# Nucleoprotein TPR (tpra) in Danio rerio

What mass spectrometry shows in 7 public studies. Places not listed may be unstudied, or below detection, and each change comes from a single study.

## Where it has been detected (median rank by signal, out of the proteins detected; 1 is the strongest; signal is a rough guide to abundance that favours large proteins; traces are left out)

embryo [#630 of 4600 (2 studies, 220 to 1100)]
larval trunk [#1500 of 5700 (1 study)]
larva [#1600 of 6000 (1 study)]
PAC2 cells [#1700 of 6400 (1 study)]
eye [#1500 of 2700 (1 study)]
liver [#3000 of 5200 (1 study)]